**A0A5F9D9G1 – DSBA domain-containing protein in Oryctolagus cuniculus**

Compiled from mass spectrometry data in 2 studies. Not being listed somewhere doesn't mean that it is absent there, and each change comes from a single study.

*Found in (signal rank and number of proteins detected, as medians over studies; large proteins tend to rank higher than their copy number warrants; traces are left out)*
heart left ventricle	no. 390 of 4300 (1 study)
liver (Oryctolagus cuniculus with Rabbit haemorrhagic disease virus)	no. 490 of 1200 (1 study)
liver	no. 540 of 1100 (1 study)